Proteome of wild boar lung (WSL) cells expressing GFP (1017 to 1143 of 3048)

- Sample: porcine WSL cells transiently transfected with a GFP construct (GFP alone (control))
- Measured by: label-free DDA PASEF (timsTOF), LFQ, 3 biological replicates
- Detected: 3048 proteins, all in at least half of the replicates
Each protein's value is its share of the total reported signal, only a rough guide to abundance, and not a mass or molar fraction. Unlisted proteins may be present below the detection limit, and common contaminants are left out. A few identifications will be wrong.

1017. ENSSSCP00000065356 ENSSSCG00000014791 ribonucleotide reductase catalytic subunit M1 - VGNC Symbol VGNC:92461	170 ppm
1018. ENSSSCP00000060414 ENSSSCG00000012857 cysteinyl-tRNA synthetase 1 - VGNC Symbol VGNC:86196	170 ppm
1019. ENSSSCP00000066687 ENSSSCG00000014881 chloride nucleotide-sensitive channel 1A - VGNC Symbol VGNC:86773	170 ppm
1020. ENSSSCP00000017284 ENSSSCG00000036274 UDP glucuronosyltransferase 1 family polypeptide A6 - NCBI gene (formerly Entrezgene) 100152603	170 ppm
1021. ENSSSCP00000064008 ENSSSCG00000023595 adenylate kinase 3 - VGNC Symbol VGNC:97876	170 ppm
1022. ENSSSCP00000035780 ENSSSCG00000035264 ubiquilin 2 - VGNC Symbol VGNC:94665	170 ppm
1023. ENSSSCP00000060242 ENSSSCG00000012459 apolipoprotein O like - HGNC:24009	170 ppm
1024. ENSSSCP00000004472 ENSSSCG00000004140 vesicle trafficking 1 - VGNC Symbol VGNC:94877	170 ppm
1025. ENSSSCP00000031592 ENSSSCG00000036317 vasodilator stimulated phosphoprotein - VGNC Symbol VGNC:94804	170 ppm
1026. ENSSSCP00000015200 ENSSSCG00000014289 ubiquinol-cytochrome c reductase complex III subunit VII - VGNC Symbol VGNC:94730	170 ppm
1027. ENSSSCP00000074259 ENSSSCG00000000843 thioredoxin reductase 1 - NCBI gene (formerly Entrezgene) 396681	170 ppm
1028. ENSSSCP00000070801 ENSSSCG00000013017 EH domain containing 1 - VGNC Symbol VGNC:87595	170 ppm
1029. ENSSSCP00000051325 ENSSSCG00000004592 SAFB like transcription modulator - VGNC Symbol VGNC:93213	170 ppm
1030. ENSSSCP00000072235 ENSSSCG00000030420 golgi glycoprotein 1 - VGNC Symbol VGNC:88481	170 ppm
1031. ENSSSCP00000010461 ENSSSCG00000009799 diablo IAP-binding mitochondrial protein - VGNC Symbol VGNC:101487	170 ppm
1032. ENSSSCP00000004166 ENSSSCG00000003850 CXXC motif containing zinc binding protein - VGNC Symbol VGNC:87140	170 ppm
1033. ENSSSCP00000072192 ENSSSCG00000016545 coiled-coil-helix-coiled-coil-helix domain containing 3 - NCBI gene (formerly Entrezgene) 414383	170 ppm
1034. ENSSSCP00000041740 ENSSSCG00000027686 YTH N6-methyladenosine RNA binding protein 2 - VGNC Symbol VGNC:95043	170 ppm
1035. ENSSSCP00000047058 ENSSSCG00000004679 sorbitol dehydrogenase - VGNC Symbol VGNC:93342	170 ppm
1036. ENSSSCP00000003941 ENSSSCG00000029954 thyroid hormone receptor associated protein 3 - VGNC Symbol VGNC:93964	170 ppm
1037. ENSSSCP00000051926 ENSSSCG00000036293 serine and arginine rich splicing factor 10 - VGNC Symbol VGNC:93472	170 ppm
1038. ENSSSCP00000058473 ENSSSCG00000013630 dynamin 2 - VGNC Symbol VGNC:87381	170 ppm
1039. ENSSSCP00000047121 ENSSSCG00000021560 ubiquitin conjugating enzyme E2 I - NCBI gene (formerly Entrezgene) 100533196	170 ppm
1040. ENSSSCP00000041779 ENSSSCG00000037445 of 1 Hsap:GrpE like 1 mitochondrial - HGNC:19696	170 ppm
1041. ENSSSCP00000003151 ENSSSCG00000002926 tubulin folding cofactor B - VGNC Symbol VGNC:98361	170 ppm
1042. STAT1 Signal transducer and activator of transcription 1	170 ppm
1043. ENSSSCP00000012619 ENSSSCG00000011848 transferrin receptor - VGNC Symbol VGNC:93925	170 ppm
1044. ENSSSCP00000018854 ENSSSCG00000017796 bleomycin hydrolase - HGNC:1059	170 ppm
1045. ENSSSCP00000070195 ENSSSCG00000000887 of 1 Hsap:thymopoietin - HGNC:11875	170 ppm
1046. ENSSSCP00000006426 ENSSSCG00000006016 eukaryotic translation initiation factor 3 subunit H - VGNC Symbol VGNC:87620	170 ppm
1047. ENSSSCP00000070620 ENSSSCG00000030415 dipeptidyl peptidase 3 - VGNC Symbol VGNC:87420	170 ppm
1048. ENSSSCP00000018027 ENSSSCG00000017015 arginyl-tRNA synthetase 1 - VGNC Symbol VGNC:92099	170 ppm
1049. ENSSSCP00000071259 ENSSSCG00000012657 apoptosis inducing factor mitochondria associated 1 - VGNC Symbol VGNC:85198	160 ppm
1050. SDHA Succinate dehydrogenase [ubiquinone] flavoprotein subunit, mitochondrial	160 ppm
1051. ENSSSCP00000014929 ENSSSCG00000014040 lectin mannose binding 2 - VGNC Symbol VGNC:89750	160 ppm
1052. ENSSSCP00000023704 ENSSSCG00000024789 serrate RNA effector molecule - VGNC Symbol VGNC:93471	160 ppm
1053. ENSSSCP00000019922 ENSSSCG00000015712 DEAD-box helicase 18 - VGNC Symbol VGNC:99709	160 ppm
1054. ENSSSCP00000044307 ENSSSCG00000016248 ArfGAP with FG repeats 1 - VGNC Symbol VGNC:96359	160 ppm
1055. ENSSSCP00000039100 ENSSSCG00000029538 protein phosphatase 2 scaffold subunit Abeta - VGNC Symbol VGNC:91747	160 ppm
1056. ENSSSCP00000054427 ENSSSCG00000000104 DEAD-box helicase 17 - VGNC Symbol VGNC:103229	160 ppm
1057. ENSSSCP00000052228 ENSSSCG00000012758 NAD(P) dependent steroid dehydrogenase-like - NCBI gene (formerly Entrezgene) 100157894	160 ppm
1058. ENSSSCP00000034774 ENSSSCG00000007606 transformation/transcription domain associated protein - VGNC Symbol VGNC:94477	160 ppm
1059. ENSSSCP00000037441 ENSSSCG00000016750 YKT6 v-SNARE homolog - NCBI gene (formerly Entrezgene) 100513964	160 ppm
1060. ENSSSCP00000014004 ENSSSCG00000013174 catenin delta 1 - VGNC Symbol VGNC:87067	160 ppm
1061. ENSSSCP00000007753 ENSSSCG00000007281 microtubule associated protein 1 light chain 3 alpha - VGNC Symbol VGNC:96408	160 ppm
1062. ENSSSCP00000048658 ENSSSCG00000013883 collagen beta(1-O)galactosyltransferase 1 - HGNC:26182	160 ppm
1063. ENSSSCP00000033505 ENSSSCG00000004652 COP9 signalosome subunit 2 - VGNC Symbol VGNC:86899	160 ppm
1064. ENSSSCP00000037192 ENSSSCG00000006032 ER membrane protein complex subunit 2 - VGNC Symbol VGNC:87670	160 ppm
1065. ENSSSCP00000051262 ENSSSCG00000008247 succinate-CoA ligase GDP/ADP-forming subunit alpha - VGNC Symbol VGNC:93603	160 ppm
1066. ENSSSCP00000039706 ENSSSCG00000016488 single stranded DNA binding protein 1 - VGNC Symbol VGNC:93479	160 ppm
1067. ENSSSCP00000041970 ENSSSCG00000014247 aldehyde dehydrogenase 7 family member A1 - VGNC Symbol VGNC:85243	160 ppm
1068. ENSSSCP00000020994 ENSSSCG00000028694 ATPase H+ transporting V1 subunit B2 - VGNC Symbol VGNC:85671	160 ppm
1069. ENSSSCP00000069708 ENSSSCG00000015227 SRP receptor subunit alpha - VGNC Symbol VGNC:93465	160 ppm
1070. ENSSSCP00000024610 ENSSSCG00000025651 G elongation factor mitochondrial 1 - VGNC Symbol VGNC:88422	160 ppm
1071. ENSSSCP00000005613 ENSSSCG00000005222 solute carrier family 1 member 1 - VGNC Symbol VGNC:92963	160 ppm
1072. ENSSSCP00000017895 ENSSSCG00000016887 integrin subunit alpha 2 - VGNC Symbol VGNC:89234	160 ppm
1073. ENSSSCP00000035805 ENSSSCG00000034521 nudix hydrolase 21 - VGNC Symbol VGNC:98523	160 ppm
1074. ENSSSCP00000035829 ENSSSCG00000040337 adenylate kinase 4 - VGNC Symbol VGNC:85209	160 ppm
1075. ENSSSCP00000032405 ENSSSCG00000039012 glycolipid transfer protein - HGNC:24867	160 ppm
1076. ENSSSCP00000017239 ENSSSCG00000016272 proteasome 26S subunit non-ATPase 1 - VGNC Symbol VGNC:96511	160 ppm
1077. ENSSSCP00000010887 ENSSSCG00000010211 coiled-coil domain containing 6 - VGNC Symbol VGNC:86304	160 ppm
1078. ENSSSCP00000009139 ENSSSCG00000008573 RAB10 member RAS onco family - VGNC Symbol VGNC:98235	160 ppm
1079. ENSSSCP00000061892 ENSSSCG00000005507 proteasome 26S subunit non-ATPase 5 - VGNC Symbol VGNC:91923	160 ppm
1080. ENSSSCP00000057552 ENSSSCG00000022940 G3BP stress granule assembly factor 2 - VGNC Symbol VGNC:88289	160 ppm
1081. ENSSSCP00000010325 ENSSSCG00000009668 clusterin - VGNC Symbol VGNC:86790	160 ppm
1082. ENSSSCP00000060975 ENSSSCG00000008980 scavenger receptor class B member 2 - VGNC Symbol VGNC:92614	160 ppm
1083. ENSSSCP00000051404 ENSSSCG00000004570 tropomyosin 1 - VGNC Symbol VGNC:103194	160 ppm
1084. ENSSSCP00000011314 ENSSSCG00000010620 X-prolyl aminopeptidase 1 - VGNC Symbol VGNC:95000	160 ppm
1085. ENSSSCP00000018831 ENSSSCG00000017772 stromal cell derived factor 2 - VGNC Symbol VGNC:98306	160 ppm
1086. ENSSSCP00000067918 ENSSSCG00000000253 keratin 18 - VGNC Symbol VGNC:89580	160 ppm
1087. ENSSSCP00000016352 ENSSSCG00000015422 peptidase mitochondrial processing subunit beta - VGNC Symbol VGNC:91592	160 ppm
1088. ENSSSCP00000011319 ENSSSCG00000010625 structural maintenance of chromosomes 3 - VGNC Symbol VGNC:93239	160 ppm
1089. ENSSSCP00000045165 ENSSSCG00000008796 RNA binding motif protein 47 - VGNC Symbol VGNC:92158	160 ppm
1090. ENSSSCP00000062665 ENSSSCG00000004456 phosphoglucomutase 3 - VGNC Symbol VGNC:103150	160 ppm
1091. ENSSSCP00000071489 ENSSSCG00000013405 eukaryotic translation initiation factor 4 gamma 2 - VGNC Symbol VGNC:99645	160 ppm
1092. ENSSSCP00000068532 ENSSSCG00000027859 histone deacetylase 7 - VGNC Symbol VGNC:103286	160 ppm
1093. ENSSSCP00000042204 ENSSSCG00000000719 NADH:ubiquinone oxidoreductase subunit A9 - VGNC Symbol VGNC:98149	160 ppm
1094. ENSSSCP00000031593 ENSSSCG00000033107 dynein light chain Tctex-type 1 - VGNC Symbol VGNC:87503	160 ppm
1095. ENSSSCP00000016670 ENSSSCG00000015730 nucleolar protein interacting with the FHA domain of MKI67 - VGNC Symbol VGNC:99725	160 ppm
1096. ENSSSCP00000061533 ENSSSCG00000010116 solute carrier family 25 member 1 - VGNC Symbol VGNC:92990	160 ppm
1097. ENSSSCP00000016792 ENSSSCG00000015846 RNA binding protein mRNA processing factor - VGNC Symbol VGNC:95904	160 ppm
1098. ENSSSCP00000052261 ENSSSCG00000037463 mitochondrial ribosomal protein S36 - VGNC Symbol VGNC:90397	160 ppm
1099. ENSSSCP00000011165 ENSSSCG00000010476 myoferlin - VGNC Symbol VGNC:90538	160 ppm
1100. ENSSSCP00000000742 ENSSSCG00000000696 NOP2 nucleolar protein - VGNC Symbol VGNC:103306	160 ppm
1101. ENSSSCP00000043315 ENSSSCG00000039867 uridine-cytidine kinase 2 - VGNC Symbol VGNC:98399	160 ppm
1102. ENSSSCP00000066733 ENSSSCG00000006480 NAD(P)HX epimerase - VGNC Symbol VGNC:98824	160 ppm
1103. ENSSSCP00000014771 ENSSSCG00000013891 coiled-coil domain containing 124 - VGNC Symbol VGNC:86251	150 ppm
1104. ENSSSCP00000042588 ENSSSCG00000015214 STT3 oligosaccharyltransferase complex catalytic subunit A - VGNC Symbol VGNC:93581	150 ppm
1105. ENSSSCP00000044562 ENSSSCG00000017259 protein kinase cAMP-dependent type I regulatory subunit alpha - VGNC Symbol VGNC:91802	150 ppm
1106. ENSSSCP00000065548 ENSSSCG00000026239 VPS35 retromer complex component - VGNC Symbol VGNC:94848	150 ppm
1107. ENSSSCP00000050890 ENSSSCG00000011811 LIM domain containing preferred translocation partner in lipoma - HGNC:6679	150 ppm
1108. ENSSSCP00000039934 ENSSSCG00000013233 CUGBP Elav-like family member 1 - VGNC Symbol VGNC:86537	150 ppm
1109. ENSSSCP00000011119 ENSSSCG00000010430 cleavage stimulation factor subunit 2 tau variant - VGNC Symbol VGNC:87051	150 ppm
1110. ENSSSCP00000037241 ENSSSCG00000030295 nuclear transport factor 2 - VGNC Symbol VGNC:98524	150 ppm
1111. ENSSSCP00000039611 ENSSSCG00000036286 adipocyte plasma membrane associated protein - VGNC Symbol VGNC:95578	150 ppm
1112. ENSSSCP00000021941 ENSSSCG00000011621 SEC61 translocon subunit alpha 1 - VGNC Symbol VGNC:92682	150 ppm
1113. ENSSSCP00000066208 ENSSSCG00000016330 of 1 Hsap:LRR binding FLII interacting protein 1 - HGNC:6702	150 ppm
1114. ENSSSCP00000013941 ENSSSCG00000013107 pre-mRNA processing factor 19 - VGNC Symbol VGNC:91839	150 ppm
1115. ENSSSCP00000005928 ENSSSCG00000005532 mitochondrial ribosome recycling factor - VGNC Symbol VGNC:90402	150 ppm
1116. ENSSSCP00000017086 ENSSSCG00000016127 NADH:ubiquinone oxidoreductase core subunit S1 - VGNC Symbol VGNC:96436	150 ppm
1117. ENSSSCP00000005924 ENSSSCG00000005528 NADH:ubiquinone oxidoreductase subunit A8 - VGNC Symbol VGNC:103139	150 ppm
1118. ENSSSCP00000037634 ENSSSCG00000004542 asparaginyl-tRNA synthetase 1 - VGNC Symbol VGNC:90583	150 ppm
1119. ENSSSCP00000002938 ENSSSCG00000002723 alanyl-tRNA synthetase 1 - VGNC Symbol VGNC:96890	150 ppm
1120. ENSSSCP00000064904 ENSSSCG00000023091 of 1 Hsap:novel protein	150 ppm
1121. ENSSSCP00000007637 ENSSSCG00000027676 NOP56 ribonucleoprotein - VGNC Symbol VGNC:95703	150 ppm
1122. ENSSSCP00000048378 ENSSSCG00000034178 allograft inflammatory factor 1 like - VGNC Symbol VGNC:103022	150 ppm
1123. ENSSSCP00000063236	150 ppm
1124. ENSSSCP00000007551 ENSSSCG00000007088 of 1 Hsap:sorting nexin 5 - HGNC:14969	150 ppm
1125. ENSSSCP00000056780 ENSSSCG00000007085 destrin actin depolymerizing factor - NCBI gene (formerly Entrezgene) 445516	150 ppm
1126. ENSSSCP00000026575 ENSSSCG00000002868 peptidase D - VGNC Symbol VGNC:91313	150 ppm
1127. ENSSSCP00000064824 ENSSSCG00000008901 phosphoribosylaminoimidazole carboxylase and phosphoribosylaminoimidazolesuccinocarboxamide synthase - VGNC Symbol VGNC:91156	150 ppm
1128. ENSSSCP00000034106 ENSSSCG00000038079 caseinolytic mitochondrial matrix peptidase proteolytic subunit - VGNC Symbol VGNC:86777	150 ppm
1129. ENSSSCP00000070597 ENSSSCG00000012172 acyl-CoA thioesterase 9 - VGNC Symbol VGNC:85019	150 ppm
1130. ENSSSCP00000046577 ENSSSCG00000016509 of 2 Hsap:LUC7 like 2 pre-mRNA splicing factor - HGNC:21608	150 ppm
1131. ENSSSCP00000049913 ENSSSCG00000009244 SEC31 homolog A COPII coat complex component - VGNC Symbol VGNC:92680	150 ppm
1132. ENSSSCP00000024116 ENSSSCG00000023482 DnaJ heat shock protein family (Hsp40) member C9 - VGNC Symbol VGNC:96681	150 ppm
1133. ENSSSCP00000056480 ENSSSCG00000014036 transmembrane p24 trafficking protein 9 - VGNC Symbol VGNC:100875	150 ppm
1134. ENSSSCP00000018787 ENSSSCG00000017732 zinc finger protein 207 - VGNC Symbol VGNC:95205	150 ppm
1135. ENSSSCP00000057542 ENSSSCG00000023112 PDS5 cohesin associated factor A - HGNC:29088	150 ppm
1136. ENSSSCP00000061691 ENSSSCG00000013256 Rho GTPase activating protein 1 - VGNC Symbol VGNC:85457	150 ppm
1137. ENSSSCP00000059845 ENSSSCG00000010726 BUB3 mitotic checkpoint protein - VGNC Symbol VGNC:97905	150 ppm
1138. ENSSSCP00000033664 ENSSSCG00000040825 PYM homolog 1 exon junction complex associated factor - VGNC Symbol VGNC:92021	150 ppm
1139. ENSSSCP00000006577 ENSSSCG00000006166 NADH:ubiquinone oxidoreductase subunit B8 - NCBI gene (formerly Entrezgene) 448979	150 ppm
1140. ENSSSCP00000013743 ENSSSCG00000012926 pyruvate carboxylase - VGNC Symbol VGNC:100318	150 ppm
1141. ENSSSCP00000009773 ENSSSCG00000009164 CDGSH iron sulfur domain 2 - VGNC Symbol VGNC:86707	150 ppm
1142. ENSSSCP00000001081 ENSSSCG00000001011 serpin family B member 1 - HGNC:3311	150 ppm
1143. ENSSSCP00000027504 ENSSSCG00000022005 sideroflexin 3 - VGNC Symbol VGNC:92785	150 ppm